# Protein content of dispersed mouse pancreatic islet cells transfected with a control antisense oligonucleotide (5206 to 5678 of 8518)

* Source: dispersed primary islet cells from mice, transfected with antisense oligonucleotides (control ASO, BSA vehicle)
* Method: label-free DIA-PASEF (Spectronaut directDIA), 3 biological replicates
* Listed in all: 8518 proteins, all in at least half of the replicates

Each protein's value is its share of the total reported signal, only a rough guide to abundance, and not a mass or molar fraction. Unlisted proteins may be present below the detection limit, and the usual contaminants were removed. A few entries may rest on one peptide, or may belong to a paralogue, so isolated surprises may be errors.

5206. Hmgn1 [18 ppm]
5207. Nek6 [18 ppm]
5208. Tspan2 [18 ppm]
5209. Ccnt1 [18 ppm]
5210. Map4k5 [18 ppm]
5211. Rdh10 [18 ppm]
5212. Dock5 [18 ppm]
5213. H2-Ab1 [18 ppm]
5214. Lamtor5 [18 ppm]
5215. Pold2 [18 ppm]
5216. Atg101 [18 ppm]
5217. Pam16 [18 ppm]
5218. Trim14 [18 ppm]
5219. Stambpl1 [18 ppm]
5220. Cth [18 ppm]
5221. Tomm22 [18 ppm]
5222. Ttc28 [18 ppm]
5223. Gpam [18 ppm]
5224. Lsm7 [18 ppm, detected in 2 of 3]
5225. Snx8 [18 ppm]
5226. Gid4 [18 ppm]
5227. Sh3bp5l [17 ppm]
5228. Dtnbp1 [17 ppm]
5229. Col15a1 [17 ppm]
5230. Nol11 [17 ppm]
5231. Arhgap32 [17 ppm]
5232. Myo9b [17 ppm]
5233. Mrps15 [17 ppm]
5234. Rere [17 ppm]
5235. Gramd1c [17 ppm]
5236. Meig1 [17 ppm]
5237. Dnmt3a [17 ppm]
5238. Npm3 [17 ppm]
5239. Stxbp6 [17 ppm]
5240. Selenoh [17 ppm]
5241. Ccnl1 [17 ppm]
5242. Trpc4ap [17 ppm]
5243. Tmem41b [17 ppm]
5244. Pex12 [17 ppm]
5245. Krit1 [17 ppm]
5246. Lmbrd2 [17 ppm]
5247. Ficd [17 ppm]
5248. Abca7 [17 ppm]
5249. Dolpp1 [17 ppm]
5250. Zhx1 [17 ppm]
5251. Filip1 [17 ppm]
5252. Rfc2 [17 ppm]
5253. Bbs5 [17 ppm]
5254. Tspan3 [17 ppm]
5255. Arhgap26 [17 ppm]
5256. Mtss1 [17 ppm]
5257. Yipf2 [17 ppm]
5258. Mrpl4 [17 ppm]
5259. Rxra [17 ppm]
5260. Foxo3 [17 ppm]
5261. Tsr2 [17 ppm]
5262. Qpct [17 ppm]
5263. Ldb1 [17 ppm]
5264. Eef1e1 [17 ppm]
5265. Krtcap3 [17 ppm]
5266. Q80WR5, UPF0688 protein C1orf174 homolog [17 ppm]
5267. Hycc1 [17 ppm]
5268. Ap3s2 [17 ppm]
5269. Clp1 [17 ppm]
5270. Arhgef18 [17 ppm]
5271. Ado [17 ppm]
5272. Phf10 [17 ppm]
5273. Dtymk [17 ppm]
5274. Ccdc88a [17 ppm]
5275. Nipbl [17 ppm]
5276. Aatf [17 ppm]
5277. Mdp1 [17 ppm]
5278. Scai [17 ppm]
5279. Rbm15b [17 ppm]
5280. Pex16 [17 ppm]
5281. Wdr33 [17 ppm]
5282. Borcs6 [17 ppm]
5283. Leng8 [17 ppm]
5284. Grip1 [17 ppm]
5285. Sigirr [17 ppm]
5286. Chd7 [17 ppm]
5287. Tsen15 [17 ppm]
5288. Uqcc5 [17 ppm]
5289. Map1lc3a [17 ppm]
5290. Phf6 [17 ppm]
5291. Tradd [17 ppm]
5292. Cavin1 [17 ppm]
5293. Mrps21 [17 ppm]
5294. Tst [17 ppm]
5295. Zc3h7a [17 ppm]
5296. Ciao3 [17 ppm]
5297. Pomt2 [17 ppm]
5298. Gtf2e2 [17 ppm]
5299. Arf2 [17 ppm]
5300. Slc25a15 [17 ppm]
5301. Etv6 [17 ppm]
5302. Pdp1 [17 ppm]
5303. Pgap3 [17 ppm]
5304. Q91Z58, Uncharacterized protein C6orf132 homolog [17 ppm]
5305. LRWD1 [17 ppm]
5306. Mrps26 [17 ppm]
5307. Osbpl6 [17 ppm]
5308. Psmg2 [17 ppm]
5309. Itfg2 [17 ppm]
5310. Rbm12b2 [17 ppm]
5311. Wiz [17 ppm]
5312. Mark1 [17 ppm]
5313. Chpt1 [17 ppm]
5314. Casc3 [17 ppm]
5315. Pip4k2b [17 ppm]
5316. Atp7b [17 ppm]
5317. Baiap2 [17 ppm]
5318. Commd5 [17 ppm]
5319. Slc30a5 [17 ppm]
5320. Carmil2 [17 ppm]
5321. Marcks [17 ppm]
5322. Rps6ka5 [17 ppm]
5323. Cdc42ep4 [17 ppm]
5324. Cdk11b [17 ppm]
5325. Usp32 [17 ppm]
5326. Hmces [17 ppm]
5327. Akap8l [17 ppm]
5328. Ddx52 [17 ppm]
5329. Dennd2d [17 ppm]
5330. Tsc22d4 [17 ppm]
5331. Dpm3 [17 ppm]
5332. Rusc1 [17 ppm]
5333. Ubp1 [17 ppm]
5334. Rem2 [17 ppm]
5335. Nrm [17 ppm]
5336. Pno1 [17 ppm]
5337. Mcm3ap [17 ppm]
5338. Heatr3 [17 ppm]
5339. Zng1 [17 ppm]
5340. Trpm3 [17 ppm]
5341. Serhl [17 ppm]
5342. Spon2 [17 ppm]
5343. Abcb1a [17 ppm]
5344. Fgf2 [17 ppm]
5345. Fn3k [17 ppm]
5346. Pkd2 [17 ppm]
5347. Tecpr2 [17 ppm]
5348. Gcfc2 [17 ppm]
5349. Ctnnd2 [17 ppm]
5350. Tbccd1 [17 ppm]
5351. Q9CRC3, UPF0235 protein C15orf40 homolog [17 ppm]
5352. Sv2b [17 ppm]
5353. Slc8a1 [17 ppm]
5354. Senp3 [17 ppm]
5355. Spin1 [17 ppm]
5356. Imp3 [17 ppm]
5357. Foxa2 [17 ppm]
5358. Ppt2 [17 ppm]
5359. Pir [17 ppm]
5360. Fundc1 [17 ppm]
5361. Supt7l [17 ppm]
5362. Smpd3 [17 ppm]
5363. Nxn [17 ppm]
5364. Lamc2 [17 ppm]
5365. Q91WD4, UPF0415 protein C7orf25 homolog [17 ppm]
5366. Maea [17 ppm]
5367. Bak1 [17 ppm]
5368. Fads2 [17 ppm]
5369. Snrpc [17 ppm]
5370. Selenoo [17 ppm]
5371. Wdr35 [17 ppm]
5372. Slc4a4 [17 ppm]
5373. Pigb [17 ppm]
5374. Nt5dc1 [17 ppm]
5375. Pak1ip1 [17 ppm]
5376. Ncoa7 [17 ppm]
5377. Hacd2 [17 ppm]
5378. Arid1b [17 ppm]
5379. Dph1 [17 ppm]
5380. Ttc8 [17 ppm]
5381. Pcf11 [17 ppm]
5382. Orc5 [17 ppm]
5383. Rsf1 [17 ppm]
5384. Gpat4 [17 ppm]
5385. Mrps5 [17 ppm]
5386. Gnpat [17 ppm]
5387. Ube2e3 [17 ppm]
5388. Rps6kb1 [17 ppm]
5389. St8sia1 [17 ppm]
5390. Diablo [17 ppm]
5391. Mdm1 [17 ppm]
5392. Phospho2 [16 ppm]
5393. Atg13 [16 ppm]
5394. Prx [16 ppm]
5395. Pbk [16 ppm]
5396. Riok1 [16 ppm]
5397. Tbc1d10b [16 ppm]
5398. Icmt [16 ppm]
5399. Optn [16 ppm]
5400. D17h6s53e [16 ppm]
5401. Otud7b [16 ppm]
5402. Rgs9 [16 ppm, detected in 2 of 3]
5403. Hif1an [16 ppm]
5404. Cdc34 [16 ppm]
5405. Slc16a10 [16 ppm]
5406. Nova1 [16 ppm]
5407. Tm7sf3 [16 ppm]
5408. Btg3 [16 ppm, detected in 2 of 3]
5409. Gipc1 [16 ppm]
5410. Utp4 [16 ppm]
5411. Eef1akmt1 [16 ppm]
5412. BC004004 [16 ppm]
5413. Slc36a4 [16 ppm]
5414. Ano8 [16 ppm]
5415. Tbpl1 [16 ppm]
5416. Dgkq [16 ppm]
5417. Nadsyn1 [16 ppm]
5418. Ppil1 [16 ppm]
5419. Mks1 [16 ppm]
5420. Ntaq1 [16 ppm]
5421. Mrpl57 [16 ppm]
5422. Nova2 [16 ppm]
5423. Zc3h18 [16 ppm]
5424. Lrsam1 [16 ppm]
5425. Daglb [16 ppm]
5426. Ccdc149 [16 ppm]
5427. Pfdn6 [16 ppm]
5428. Reep4 [16 ppm]
5429. Ccnd1 [16 ppm]
5430. Tmem181a [16 ppm]
5431. Mx2 [16 ppm, detected in 2 of 3]
5432. Klhl42 [16 ppm]
5433. Limd2 [16 ppm]
5434. Entpd6 [16 ppm]
5435. Pfkfb4 [16 ppm]
5436. Aph1a [16 ppm, detected in 2 of 3]
5437. Nectin3 [16 ppm]
5438. Tmsb15b2 [16 ppm]
5439. Htatsf1 [16 ppm]
5440. Glrx2 [16 ppm]
5441. Wwp2 [16 ppm]
5442. Usp22 [16 ppm]
5443. Mrpl24 [16 ppm]
5444. Carnmt1 [16 ppm]
5445. Rflnb [16 ppm]
5446. Sgk3 [16 ppm]
5447. R3hdm4 [16 ppm]
5448. Rmdn2 [16 ppm]
5449. Mageh1 [16 ppm]
5450. Bola2 [16 ppm]
5451. Mthfd2l [16 ppm]
5452. Sdf2 [16 ppm]
5453. Eps15 [16 ppm]
5454. Mettl9 [16 ppm]
5455. Tmem87b [16 ppm]
5456. Mlx [16 ppm]
5457. Kdm2a [16 ppm]
5458. Afap1 [16 ppm]
5459. Ppp1r10 [16 ppm]
5460. Stk32a [16 ppm]
5461. Fpgs [16 ppm]
5462. Cenpe [16 ppm]
5463. Mrpl27 [16 ppm]
5464. Mtrf1l [16 ppm]
5465. Gna14 [16 ppm]
5466. Cblb [16 ppm]
5467. Rps6kb2 [16 ppm]
5468. Ei24 [16 ppm]
5469. Rft1 [16 ppm]
5470. Slc35f5 [16 ppm]
5471. Marchf6 [16 ppm]
5472. Cd200l1 [16 ppm]
5473. Ptk2b [16 ppm]
5474. Fuom [16 ppm]
5475. Erc2 [16 ppm]
5476. Nob1 [16 ppm]
5477. Try5 [16 ppm]
5478. Tmem126a [16 ppm]
5479. Mlkl [16 ppm]
5480. Ap5z1 [16 ppm]
5481. Zfp92 [16 ppm]
5482. Fads6 [16 ppm]
5483. Ccm2l [16 ppm]
5484. Myl12a [16 ppm]
5485. Mrpl10 [16 ppm]
5486. Rhbdl2 [16 ppm]
5487. Fut11 [16 ppm]
5488. Paox [16 ppm]
5489. Dab2ip [16 ppm]
5490. Pip5k1a [16 ppm]
5491. Sh3bgrl3 [16 ppm]
5492. Fastkd2 [16 ppm]
5493. Bst2 [16 ppm]
5494. Dcaf13 [16 ppm]
5495. Arhgap24 [16 ppm]
5496. Kdf1 [16 ppm]
5497. Wdfy2 [16 ppm]
5498. Plcb3 [16 ppm]
5499. C2cd4c [16 ppm]
5500. Cpa5 [16 ppm, detected in 2 of 3]
5501. Ly6e [16 ppm]
5502. Hace1 [16 ppm]
5503. Vps54 [16 ppm]
5504. Calcoco1 [16 ppm]
5505. Arhgef28 [16 ppm]
5506. Nme4 [16 ppm]
5507. Ccdc12 [16 ppm]
5508. Ints8 [16 ppm]
5509. Pag1 [16 ppm]
5510. Polg2 [16 ppm]
5511. Rcan1 [16 ppm, detected in 2 of 3]
5512. Limd1 [16 ppm]
5513. Sntb1 [16 ppm]
5514. Ecd [16 ppm]
5515. Sgtb [16 ppm]
5516. Dagla [16 ppm]
5517. Snx13 [16 ppm]
5518. Slc49a4 [16 ppm]
5519. Nol8 [16 ppm]
5520. Dnajb14 [16 ppm]
5521. Sp3 [15 ppm]
5522. Myo10 [15 ppm]
5523. Limk1 [15 ppm]
5524. Ercc5 [15 ppm]
5525. Ripk3 [15 ppm]
5526. Noa1 [15 ppm]
5527. Igsf8 [15 ppm]
5528. Pea15 [15 ppm]
5529. Spag1 [15 ppm]
5530. Ppie [15 ppm]
5531. Slc31a2 [15 ppm]
5532. Pin4 [15 ppm]
5533. Birc2 [15 ppm]
5534. Cntfr [15 ppm]
5535. Unc13b [15 ppm]
5536. Rbbp6 [15 ppm]
5537. Dnajc30 [15 ppm]
5538. Helq [15 ppm]
5539. Pigw [15 ppm, detected in 2 of 3]
5540. Taf6l [15 ppm]
5541. Nip7 [15 ppm]
5542. Med15 [15 ppm]
5543. Ibtk [15 ppm]
5544. Nat14 [15 ppm]
5545. Slc35c2 [15 ppm]
5546. Rfx6 [15 ppm]
5547. Slx9 [15 ppm]
5548. Slc38a5 [15 ppm, detected in 2 of 3]
5549. Tmem50b [15 ppm]
5550. Nudt16 [15 ppm]
5551. Reep3 [15 ppm]
5552. Mettl21A [15 ppm]
5553. Nbeal1 [15 ppm]
5554. B630019K06Rik [15 ppm]
5555. Nek8 [15 ppm]
5556. Mrgbp [15 ppm]
5557. Vldlr [15 ppm]
5558. Ncoa6 [15 ppm]
5559. Gemin2 [15 ppm]
5560. Klhdc4 [15 ppm]
5561. Med14 [15 ppm]
5562. Tcaf1 [15 ppm]
5563. Tnks [15 ppm]
5564. Ksr2 [15 ppm]
5565. Scin [15 ppm]
5566. Arrdc1 [15 ppm]
5567. Riox1 [15 ppm]
5568. Borcs5 [15 ppm]
5569. Mb21d2 [15 ppm]
5570. Bcl7b [15 ppm]
5571. Tmem120b [15 ppm]
5572. Fam210a [15 ppm]
5573. Bloc1s6 [15 ppm]
5574. B4galt7 [15 ppm]
5575. Lrfn4 [15 ppm]
5576. Tfe3 [15 ppm]
5577. Sos2 [15 ppm]
5578. Icam1 [15 ppm]
5579. Zbtb7a [15 ppm]
5580. Pde5a [15 ppm]
5581. Dennd4a [15 ppm]
5582. Gna12 [15 ppm]
5583. Fsd1l [15 ppm]
5584. Triqk [15 ppm]
5585. Dph2 [15 ppm]
5586. Slc7a4 [15 ppm]
5587. Urb1 [15 ppm]
5588. Snrnp27 [15 ppm]
5589. Sh3yl1 [15 ppm]
5590. Micu1 [15 ppm]
5591. Mcoln1 [15 ppm]
5592. Laptm4a [15 ppm]
5593. Lrrn1 [15 ppm]
5594. Telo2 [15 ppm]
5595. Ppp1r1a [15 ppm]
5596. Ccdc167 [15 ppm]
5597. Mrps22 [15 ppm]
5598. Grb14 [15 ppm]
5599. Gtpbp3 [15 ppm]
5600. Nutf2 [15 ppm]
5601. Otud3 [15 ppm]
5602. Cd59a [15 ppm]
5603. Immp2l [15 ppm]
5604. Aplf [15 ppm]
5605. Necab2 [15 ppm]
5606. Pnliprp2 [15 ppm]
5607. Trim32 [15 ppm]
5608. Tspan6 [15 ppm]
5609. Apba1 [15 ppm]
5610. Men1 [15 ppm]
5611. Map3k2 [15 ppm]
5612. Ripor1 [15 ppm]
5613. Crtc1 [15 ppm]
5614. Irf3 [15 ppm]
5615. Spryd3 [15 ppm]
5616. Gtf3c5 [15 ppm]
5617. Ube2j1 [15 ppm]
5618. Prorp [15 ppm]
5619. Tmem135 [15 ppm]
5620. Pan3 [15 ppm]
5621. Aasdhppt [15 ppm]
5622. Atxn3 [15 ppm]
5623. Nptx2 [15 ppm]
5624. Crybg3 [15 ppm]
5625. Lancl3 [15 ppm]
5626. Mtg1 [15 ppm]
5627. Hspbap1 [15 ppm]
5628. Iyd [15 ppm]
5629. Selenom [15 ppm]
5630. Cnksr1 [15 ppm]
5631. Trim65 [15 ppm]
5632. Xylt2 [15 ppm]
5633. Kti12 [15 ppm]
5634. Sh3d19 [15 ppm]
5635. Cd164 [15 ppm]
5636. Col6a1 [15 ppm]
5637. Scaf11 [15 ppm]
5638. Hycc2 [15 ppm]
5639. Pld1 [15 ppm]
5640. Brd8 [15 ppm]
5641. Aqp11 [15 ppm]
5642. Gstk1 [15 ppm]
5643. Ttc19 [15 ppm]
5644. Hmgcl [15 ppm]
5645. Paat [15 ppm]
5646. Phf21a [15 ppm]
5647. Rab28 [15 ppm]
5648. 2410002F23Rik [15 ppm]
5649. Hint2 [15 ppm]
5650. Sec14l4 [15 ppm]
5651. Mphosph6 [15 ppm]
5652. Epb41l4b [15 ppm]
5653. Ncoa1 [15 ppm]
5654. St7l [15 ppm]
5655. Fam3d [15 ppm]
5656. Noc2l [15 ppm]
5657. Bicd2 [15 ppm]
5658. Txn2 [15 ppm]
5659. Bfar [15 ppm]
5660. Fbxl15 [15 ppm]
5661. Rel [15 ppm]
5662. Szrd1 [15 ppm]
5663. Bcl10 [15 ppm]
5664. Ift56 [15 ppm]
5665. Fnbp1l [15 ppm]
5666. Ubr1 [15 ppm]
5667. Hltf [15 ppm]
5668. Col1a2 [15 ppm]
5669. Brat1 [15 ppm]
5670. Btbd8 [15 ppm]
5671. Slc37a1 [15 ppm]
5672. Mrpl58 [15 ppm]
5673. Lrrc8a [15 ppm]
5674. Dnaaf9 [15 ppm]
5675. Mkln1 [15 ppm]
5676. Irak4 [15 ppm]
5677. Zer1 [15 ppm]
5678. Slc24a2 [15 ppm]